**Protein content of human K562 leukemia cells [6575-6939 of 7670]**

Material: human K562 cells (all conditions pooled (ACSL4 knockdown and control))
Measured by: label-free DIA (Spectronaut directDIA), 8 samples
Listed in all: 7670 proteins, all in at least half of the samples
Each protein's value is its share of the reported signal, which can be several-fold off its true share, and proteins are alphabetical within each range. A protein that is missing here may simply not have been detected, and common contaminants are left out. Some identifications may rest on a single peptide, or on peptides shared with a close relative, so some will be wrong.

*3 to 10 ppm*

| gene | protein |
| --- | --- |
| ABRAXAS1 | BRCA1-A complex subunit Abraxas 1 |
| ADGRG3 | Adhesion G protein-coupled receptor G3 |
| ADNP2 | Activity-dependent neuroprotector homeobox protein 2 |
| AGGF1 | Angiogenic factor with G patch and FHA domains 1 |
| AIF1 | Allograft inflammatory factor 1 |
| AKTIP | AKT-interacting protein |
| AMOTL1 | Angiomotin-like protein 1 |
| ANKRD40 | Ankyrin repeat domain-containing protein 40 |
| APLP2 | Amyloid beta precursor like protein 2 |
| ARFGEF2 | Brefeldin A-inhibited guanine nucleotide-exchange protein 2 |
| ARMC5 | Armadillo repeat-containing protein 5 |
| ASNSD1 | Asparagine synthetase domain-containing protein 1 |
| ASXL1 | Polycomb group protein ASXL1 |
| ATG14 | Beclin 1-associated autophagy-related key regulator |
| BCAP29 | B-cell receptor-associated protein 29 |
| BCOR | BCL-6 corepressor |
| BEX4 | Protein BEX4 |
| BIRC5 | Baculoviral IAP repeat-containing protein 5 |
| BTBD2 | BTB/POZ domain-containing protein 2 |
| BTBD9 | BTB/POZ domain-containing protein 9 |
| CAMKK2 | Calcium/calmodulin-dependent protein kinase kinase 2 |
| CARD9 | Caspase recruitment domain-containing protein 9 |
| CBLB | E3 ubiquitin-protein ligase CBL-B |
| CCDC8 | Coiled-coil domain-containing protein 8 |
| CD36 | Platelet glycoprotein 4 |
| CEBPZOS | Protein CEBPZOS |
| CEP250 | Centrosome-associated protein CEP250 |
| CYLD | Ubiquitin carboxyl-terminal hydrolase CYLD |
| CYP2S1 | Cytochrome P450 2S1 |
| DOT1L | Histone-lysine N-methyltransferase, H3 lysine-79 specific |
| DYNC2I1 | Cytoplasmic dynein 2 intermediate chain 1 |
| DYNLT3 | Dynein light chain Tctex-type 3 |
| EIF2AK4 | eIF-2-alpha kinase GCN2 |
| ENSEMBL:ENSBTAP00000038329 | taurus) 9 kDa protein |
| ERO1B | ERO1-like protein beta |
| FAM117B | Protein FAM117B |
| FBRSL1 | Fibrosin-1-like protein |
| FBXW11 | F-box/WD repeat-containing protein 11 |
| FER1L5 | Fer-1-like protein 5 |
| FHL5 | Four and a half LIM domains protein 5 |
| FIG4 | Polyphosphoinositide phosphatase |
| FYCO1 | FYVE and coiled-coil domain-containing protein 1 |
| GPANK1 | G patch domain and ankyrin repeat-containing protein 1 |
| GPS2 | G protein pathway suppressor 2 |
| GYPC | Glycophorin-C |
| HEMK2 | Methyltransferase HEMK2 |
| HMBOX1 | Homeobox-containing protein 1 |
| IFI30 | Gamma-interferon-inducible lysosomal thiol reductase |
| IFT122 | Intraflagellar transport protein 122 homolog |
| IMPACT | Protein IMPACT |
| INPP5K | Inositol polyphosphate 5-phosphatase K |
| ITGA2B | Integrin alpha-IIb |
| KCTD15 | BTB/POZ domain-containing protein KCTD15 |
| KDM5A | Lysine-specific demethylase 5A |
| KHNYN | Protein KHNYN |
| KIAA1191 | Putative monooxygenase p33MONOX |
| KIF1B | Kinesin-like protein KIF1B |
| KLHDC10 | Kelch domain-containing protein 10 |
| LEF1 | Lymphoid enhancer-binding factor 1 |
| LGALS9 | Galectin-9 |
| LIN9 | Protein lin-9 homolog |
| LRRC14 | Leucine-rich repeat-containing protein 14 |
| LRRC42 | Leucine-rich repeat-containing protein 42 |
| LYL1 | Protein lyl-1 |
| MANEA | Glycoprotein endo-alpha-1,2-mannosidase |
| MARF1 | Meiosis regulator and mRNA stability factor 1 |
| MED30 | Mediator of RNA polymerase II transcription subunit 30 |
| METAP1D | Methionine aminopeptidase 1D, mitochondrial |
| MICALL2 | MICAL-like protein 2 |
| MKRN1 | E3 ubiquitin-protein ligase makorin-1 |
| MOCS1 | Molybdenum cofactor biosynthesis protein 1 |
| MPP7 | MAGUK p55 subfamily member 7 |
| MTFR2 | Mitochondrial fission regulator 2 |
| NCOA4 | Nuclear receptor coactivator 4 |
| NDUFAF6 | NADH dehydrogenase (ubiquinone) complex I, assembly factor 6 |
| NEDD1 | Protein NEDD1 |
| NET1 | Neuroepithelial cell-transforming gene 1 protein |
| NR2F6 | Nuclear receptor subfamily 2 group F member 6 |
| NTAQ1 | Protein N-terminal glutamine amidohydrolase |
| NUCB1 | Nucleobindin-1 |
| PARP16 | Protein mono-ADP-ribosyltransferase PARP16 |
| PDSS1 | All trans-polyprenyl-diphosphate synthase PDSS1 |
| PHF20L1 | PHD finger protein 20-like protein 1 |
| PLEK | Pleckstrin |
| PLEKHA7 | Pleckstrin homology domain-containing family A member 7 |
| PLXND1 | Plexin-D1 |
| PPIP5K1 | Inositol hexakisphosphate and diphosphoinositol-pentakisphosphate kinase 1 |
| PPP1R3D | Protein phosphatase 1 regulatory subunit 3D |
| PRDM15 | PR domain zinc finger protein 15 |
| PRICKLE3 | Prickle planar cell polarity protein 3 |
| PSEN1 | Presenilin-1 |
| PTOV1 | Prostate tumor-overexpressed gene 1 protein |
| RBM48 | RNA-binding protein 48 |
| RBSN | Rabenosyn-5 |
| RGS19 | Regulator of G-protein signaling 19 |
| RRN3 | RNA polymerase I-specific transcription initiation factor RRN3 |
| SERF2 | Small EDRK-rich factor 2 |
| SHROOM1 | Protein Shroom1 |
| SIMC1 | SUMO-interacting motif-containing protein 1 |
| SIRPA | Tyrosine-protein phosphatase non-receptor type substrate 1 |
| SLC6A6 | Sodium- and chloride-dependent taurine transporter |
| SMYD2 | N-lysine methyltransferase SMYD2 |
| SPINT1 | Kunitz-type protease inhibitor 1 |
| SPRY2 | Protein sprouty homolog 2 |
| SREBF2 | Sterol regulatory element-binding protein 2 |
| STIM2 | Stromal interaction molecule 2 |
| STRADA | STE20-related kinase adapter protein alpha |
| STXBP6 | Syntaxin-binding protein 6 |
| TAP1 | Antigen peptide transporter 1 |
| TBCK | TBC domain-containing protein kinase-like protein |
| TBRG1 | Transforming growth factor beta regulator 1 |
| TCF3 | Transcription factor E2-alpha |
| TCTN3 | Tectonic-3 |
| TEDC1 | Tubulin epsilon and delta complex protein 1 |
| TM2D3 | TM2 domain-containing protein 3 |
| TMEM87A | Transmembrane protein 87A |
| TP53INP2 | Tumor protein p53-inducible nuclear protein 2 |
| TPK1 | Thiamine pyrophosphokinase 1 |
| TUBE1 | Tubulin epsilon chain |
| UBE3B | Ubiquitin-protein ligase E3B |
| UGT8 | 2-hydroxyacylsphingosine 1-beta-galactosyltransferase |
| UNC13B | Protein unc-13 homolog B |
| VAV3 | Guanine nucleotide exchange factor VAV3 |
| VPS13B | Intermembrane lipid transfer protein VPS13B |
| ZBTB11 | Zinc finger and BTB domain-containing protein 11 |
| ZC3H3 | Zinc finger CCCH domain-containing protein 3 |
| ZNF143 | Zinc finger protein 143 |
| ZNF407 | Zinc finger protein 407 |
| ZNF580 | Zinc finger protein 580 |
| ZNHIT3 | Zinc finger HIT domain-containing protein 3 |

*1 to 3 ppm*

| gene name | protein name |
| --- | --- |
| ABCG2 | Broad substrate specificity ATP-binding cassette transporter ABCG2 |
| ACAD10 | Acyl-CoA dehydrogenase family member 10 |
| ACOT11 | Acyl-coenzyme A thioesterase 11 |
| ALKBH3 | Alpha-ketoglutarate-dependent dioxygenase alkB homolog 3 |
| ALKBH8 | tRNA (carboxymethyluridine(34)-5-O)-methyltransferase ALKBH8 |
| ANKH | Mineralization regulator ANKH |
| ANTXR2 | Anthrax toxin receptor 2 |
| APBA2 | Amyloid-beta A4 precursor protein-binding family A member 2 |
| APEX2 | DNA-(apurinic or apyrimidinic site) endonuclease 2 |
| APOBEC3G | DNA dC->dU-editing enzyme APOBEC-3G |
| AREL1 | Apoptosis-resistant E3 ubiquitin protein ligase 1 |
| ARFRP1 | ADP-ribosylation factor-related protein 1 |
| ARHGAP21 | Rho GTPase-activating protein 21 |
| ARHGAP5 | Rho GTPase-activating protein 5 |
| ARL6 | ADP-ribosylation factor-like protein 6 |
| ARMH3 | Armadillo-like helical domain-containing protein 3 |
| ASB1 | Ankyrin repeat and SOCS box protein 1 |
| ASB3 | Ankyrin repeat and SOCS box protein 3 |
| ATF2 | Cyclic AMP-dependent transcription factor ATF-2 |
| ATF7 | Cyclic AMP-dependent transcription factor ATF-7 |
| ATP11A | Phospholipid-transporting ATPase IH |
| ATP9B | Probable phospholipid-transporting ATPase IIB |
| ATXN7L2 | Ataxin-7-like protein 2 |
| B4GALT3 | Beta-1,4-galactosyltransferase 3 |
| BAG4 | BAG family molecular chaperone regulator 4 |
| BBX | HMG box transcription factor BBX |
| BDP1 | Transcription factor TFIIIB component B'' homolog |
| BLOC1S4 | Biogenesis of lysosome-related organelles complex 1 subunit 4 |
| BLTP3B | Bridge-like lipid transfer protein family member 3B |
| BRF2 | Transcription factor IIIB 50 kDa subunit |
| C16orf87 | UPF0547 protein C16orf87 |
| CAPRIN2 | Caprin-2 |
| CARD6 | Caspase recruitment domain-containing protein 6 |
| CARD8 | Caspase recruitment domain-containing protein 8 |
| CASP7 | Caspase-7 |
| CCM2 | Cerebral cavernous malformations 2 protein |
| CDC42BPB | Serine/threonine-protein kinase MRCK beta |
| CEP78 | Centrosomal protein of 78 kDa |
| CEP83 | Centrosomal protein of 83 kDa |
| CES2 | Cocaine esterase |
| CFAP410 | Cilia- and flagella-associated protein 410 |
| CHCHD6 | MICOS complex subunit MIC25 |
| CHSY1 | Chondroitin sulfate synthase 1 |
| CNN3 | Calponin-3 |
| COMMD3 | COMM domain-containing protein 3 |
| CPS1 | Carbamoyl-phosphate synthase [ammonia], mitochondrial |
| CREBBP | CREB-binding protein |
| CRPPA | D-ribitol-5-phosphate cytidylyltransferase |
| CRYAB | Alpha-crystallin B chain |
| CTBS | Di-N-acetylchitobiase |
| CYBB | NADPH oxidase 2 |
| DAAM1 | Disheveled-associated activator of morphogenesis 1 |
| DAPK1 | Death-associated protein kinase 1 |
| DAPP1 | Dual adapter for phosphotyrosine and 3-phosphotyrosine and 3-phosphoinositide |
| DCP1B | mRNA-decapping enzyme 1B |
| DGKE | Diacylglycerol kinase epsilon |
| DIPK1B | Divergent protein kinase domain 1B |
| DNAJB14 | DnaJ homolog subfamily B member 14 |
| DNMBP | Dynamin-binding protein |
| DYNC2H1 | Cytoplasmic dynein 2 heavy chain 1 |
| E2F4 | Transcription factor E2F4 |
| EAF1 | ELL-associated factor 1 |
| ECM1 | Extracellular matrix protein 1 |
| EEF2KMT | Protein-lysine N-methyltransferase EEF2KMT |
| EFCAB6 | EF-hand calcium-binding domain-containing protein 6 |
| EHBP1 | EH domain-binding protein 1 |
| EME1 | Structure-specific endonuclease subunit EME1 |
| EMSY | BRCA2-interacting transcriptional repressor EMSY |
| ENSEMBL:ENSBTAP00000037665 | taurus) similar to Pregnancy zone protein, partial |
| EPC2 | Enhancer of polycomb homolog 2 |
| EPN2 | Epsin-2 |
| EXO1 | Exonuclease 1 |
| EXOG | Nuclease EXOG, mitochondrial |
| FAM193B | Protein FAM193B |
| FBXL17 | F-box/LRR-repeat protein 17 |
| FBXO5 | F-box only protein 5 |
| FHIT | Bis(5'-adenosyl)-triphosphatase |
| FNBP1L | Formin-binding protein 1-like |
| FNDC3A | Fibronectin type-III domain-containing protein 3A |
| FOXJ2 | Forkhead box protein J2 |
| FRMD4A | FERM domain-containing protein 4A |
| GBP5 | Guanylate-binding protein 5 |
| GGACT | Gamma-glutamylaminecyclotransferase |
| GLCE | D-glucuronyl C5-epimerase |
| GNPTAB | N-acetylglucosamine-1-phosphotransferase subunits alpha/beta |
| GPCPD1 | Glycerophosphocholine phosphodiesterase GPCPD1 |
| HASPIN | Serine/threonine-protein kinase haspin |
| HAUS7 | HAUS augmin-like complex subunit 7 |
| HDAC4 | Histone deacetylase 4 |
| HEATR4 | HEAT repeat-containing protein 4 |
| HEATR6 | HEAT repeat-containing protein 6 |
| HSCB | Iron-sulfur cluster co-chaperone protein HscB |
| IFI16 | Gamma-interferon-inducible protein 16 |
| IFT81 | Intraflagellar transport protein 81 homolog |
| INSR | Insulin receptor |
| IQSEC2 | IQ motif and SEC7 domain-containing protein 2 |
| KCMF1 | E3 ubiquitin-protein ligase KCMF1 |
| KIAA1586 | E3 SUMO-protein ligase KIAA1586 |
| KIF18A | Kinesin-like protein KIF18A |
| LDLR | Low-density lipoprotein receptor |
| LIG4 | DNA ligase 4 |
| LPCAT4 | Lysophospholipid acyltransferase LPCAT4 |
| MAFK | Transcription factor MafK |
| MAN2B2 | Epididymis-specific alpha-mannosidase |
| MCAM | Cell surface glycoprotein MUC18 |
| MCRIP1 | Mapk-regulated corepressor-interacting protein 1 |
| MED13L | Mediator of RNA polymerase II transcription subunit 13-like |
| MICAL1 | [F-actin]-monooxygenase MICAL1 |
| MTX3 | Metaxin-3 |
| MUS81 | Structure-specific endonuclease subunit MUS81 |
| MVP | Major vault protein |
| NAGLU | Alpha-N-acetylglucosaminidase |
| NAT9 | Alpha/beta-tubulin-N-acetyltransferase 9 |
| NCOA1 | Nuclear receptor coactivator 1 |
| NEK6 | Serine/threonine-protein kinase Nek6 |
| NHLRC3 | NHL repeat-containing protein 3 |
| NPEPL1 | Probable aminopeptidase NPEPL1 |
| NSD1 | Histone-lysine N-methyltransferase, H3 lysine-36 specific |
| NTS | Neurotensin/neuromedin N |
| NUCB2 | Nucleobindin-2 |
| NXPE3 | NXPE family member 3 |
| ODF2 | Outer dense fiber protein 2 |
| PAN3 | PAN2-PAN3 deadenylation complex subunit PAN3 |
| PARP2 | Poly [ADP-ribose] polymerase 2 |
| PATZ1 | POZ-, AT hook-, and zinc finger-containing protein 1 |
| PCGF5 | Polycomb group RING finger protein 5 |
| PCGF6 | Polycomb group RING finger protein 6 |
| PDP2 | [Pyruvate dehydrogenase [acetyl-transferring]]-phosphatase 2, mitochondrial |
| PEAK1 | Inactive tyrosine-protein kinase PEAK1 |
| PEX10 | Peroxisome biogenesis factor 10 |
| PEX19 | Peroxisomal biogenesis factor 19 |
| PHF20 | PHD finger protein 20 |
| PHF21A | PHD finger protein 21A |
| PHLDB3 | Pleckstrin homology-like domain family B member 3 |
| PI4K2B | Phosphatidylinositol 4-kinase type 2-beta |
| PIGL | N-acetylglucosaminyl-phosphatidylinositol de-N-acetylase |
| PKP4 | Plakophilin-4 |
| PLCL1 | Inactive phospholipase C-like protein 1 |
| PLEKHM2 | Pleckstrin homology domain-containing family M member 2 |
| PLXNC1 | Plexin-C1 |
| PM20D2 | Xaa-Arg dipeptidase |
| PNMA8A | Paraneoplastic antigen-like protein 8A |
| POC1A | POC1 centriolar protein homolog A |
| POGK | Pogo transposable element with KRAB domain |
| POLL | DNA polymerase lambda |
| POLR2J/POLR2J2/POLR2J3 | DNA-directed RNA polymerase II subunit RPB11-a |
| PPP2R3C | Serine/threonine-protein phosphatase 2A regulatory subunit B'' subunit gamma |
| PRMT9 | Protein arginine N-methyltransferase 9 |
| PRXL2B | Prostamide/prostaglandin F synthase |
| PSMB10 | Proteasome subunit beta type-10 |
| PSMB8 | Proteasome subunit beta type-8 |
| QSOX1 | Sulfhydryl oxidase 1 |
| RALGAPA2 | Ral GTPase-activating protein subunit alpha-2 |
| RAPGEF1 | Rap guanine nucleotide exchange factor 1 |
| RASGRP2 | RAS guanyl-releasing protein 2 |
| RASSF3 | Ras association domain-containing protein 3 |
| RASSF7 | Ras association domain-containing protein 7 |
| RBM23 | Probable RNA-binding protein 23 |
| RBM47 | RNA-binding protein 47 |
| RFLNB | Refilin-B |
| RIPK3 | Receptor-interacting serine/threonine-protein kinase 3 |
| RMDN2 | Regulator of microtubule dynamics protein 2 |
| RMI1 | RecQ-mediated genome instability protein 1 |
| RNF13 | E3 ubiquitin-protein ligase RNF13 |
| RPUSD4 | Pseudouridylate synthase RPUSD4, mitochondrial |
| RRAGC | Ras-related GTP-binding protein C |
| RSPRY1 | RING finger and SPRY domain-containing protein 1 |
| RUBCNL | Protein associated with UVRAG as autophagy enhancer |
| RYBP | RING1 and YY1-binding protein |
| SARAF | Store-operated calcium entry-associated regulatory factor |
| SCLT1 | Sodium channel and clathrin linker 1 |
| SCNM1 | Sodium channel modifier 1 |
| SCYL3 | Protein-associating with the carboxyl-terminal domain of ezrin |
| SENP6 | Sentrin-specific protease 6 |
| SH3KBP1 | SH3 domain-containing kinase-binding protein 1 |
| SHANK3 | SH3 and multiple ankyrin repeat domains protein 3 |
| SHB | SH2 domain-containing adapter protein B |
| SLC17A5 | Sialin |
| SLC25A16 | Solute carrier family 25 member 16 |
| SLC25A28 | Mitoferrin-2 |
| SLC25A38 | Mitochondrial glycine transporter |
| SLC29A3 | Equilibrative nucleoside transporter 3 |
| SLC35F1 | Solute carrier family 35 member F1 |
| SLC40A1 | Ferroportin |
| SLC44A2 | Choline transporter-like protein 2 |
| SLC6A9 | Sodium- and chloride-dependent glycine transporter 1 |
| SLC9A1 | Sodium/hydrogen exchanger 1 |
| SMYD4 | Protein-lysine N-methyltransferase SMYD4 |
| SPHK2 | Sphingosine kinase 2 |
| SPRYD3 | SPRY domain-containing protein 3 |
| SPTA1 | Spectrin alpha chain, erythrocytic 1 |
| SRXN1 | Sulfiredoxin-1 |
| STAG1 | Cohesin subunit SA-1 |
| STAR | Steroidogenic acute regulatory protein, mitochondrial |
| SYNGR1 | Synaptogyrin-1 |
| TAF1B | TATA box-binding protein-associated factor RNA polymerase I subunit B |
| TAF1C | TATA box-binding protein-associated factor RNA polymerase I subunit C |
| TANGO2 | Transport and Golgi organization protein 2 homolog |
| TBCEL | Tubulin-specific chaperone cofactor E-like protein |
| TENT4A | Terminal nucleotidyltransferase 4A |
| TERF1 | Telomeric repeat-binding factor 1 |
| TFPT | TCF3 fusion partner |
| TIPIN | TIMELESS-interacting protein |
| TMEM120A | Transmembrane protein 120A |
| TMEM120B | Transmembrane protein 120B |
| TMEM39B | Transmembrane protein 39B |
| TNK1 | Non-receptor tyrosine-protein kinase TNK1 |
| TNRC18 | Trinucleotide repeat-containing gene 18 protein |
| TOPORS | E3 ubiquitin-protein ligase Topors |
| TP53I11 | Tumor protein p53-inducible protein 11 |
| TPGS1 | Tubulin polyglutamylase complex subunit 1 |
| TRNAU1AP | tRNA selenocysteine 1-associated protein 1 |
| TTLL4 | Tubulin monoglutamylase TTLL4 |
| TTYH3 | Protein tweety homolog 3 |
| TUBB8 | Tubulin beta-8 chain |
| TYMP | Thymidine phosphorylase |
| UBE2B | Ubiquitin-conjugating enzyme E2 B |
| UCKL1 | Uridine-cytidine kinase-like 1 |
| USP33 | Ubiquitin carboxyl-terminal hydrolase 33 |
| VIL1 | Villin-1 |
| VPS37B | Vacuolar protein sorting-associated protein 37B |
| WASH6P | WAS protein family homolog 6 |
| WIPF3 | WAS/WASL-interacting protein family member 3 |
| WWOX | WW domain-containing oxidoreductase |
| ZMYND11 | Zinc finger MYND domain-containing protein 11 |
| ZNF184 | Zinc finger protein 184 |
| ZNF267 | Zinc finger protein 267 |
| ZNF280B | Zinc finger protein 280B |
| ZNF280D | Zinc finger protein 280D |
| ZNF324 | Zinc finger protein 324A |
| ZNF443 | Zinc finger protein 443 |
| ZNF521 | Zinc finger protein 521 |
| ZNF587 | Zinc finger protein 587 |
| ZNF888 | Zinc finger protein 888 |
| ZRSR2 | U2 small nuclear ribonucleoprotein auxiliary factor 35 kDa subunit-related protein 2 |